Dimethylethanolamine

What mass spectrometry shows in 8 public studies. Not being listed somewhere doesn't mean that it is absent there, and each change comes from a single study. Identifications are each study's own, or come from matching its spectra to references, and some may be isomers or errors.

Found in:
* edible part (Allium cepa): 1 study
* edible part (Beta vulgaris): 1 study
* edible part (Capsicum annuum): 1 study
* edible part (Daucus carota): 1 study
* edible part (Fragaria x ananassa): 1 study
* feces (Homo sapiens): 1 study
* iPSC-derived microglia (Homo sapiens): 1 study
* edible part (Lactuca sativa): 1 study
* edible part (Malus domestica): 1 study
* cecal contents (Mus musculus): 1 study
* brain (Mus musculus): 1 study
* edible part (Musa acuminata): 1 study
* edible part (Ocimum basilicum): 1 study
* rumen fluid (Ovis aries): 1 study
* cultured cells (Porphyromonas gingivalis): 1 study
* edible part (Prunus persica): 1 study
* edible part (Pyrus communis): 1 study
* edible part (Solanum lycopersicum): 1 study
* edible part (Spinacia oleracea): 1 study
* edible part (Zea mays): 1 study
* feces (microbial community with Homo sapiens): 1 study

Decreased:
* feces of infants and young children | age 2 months vs birth | 3× (n=40)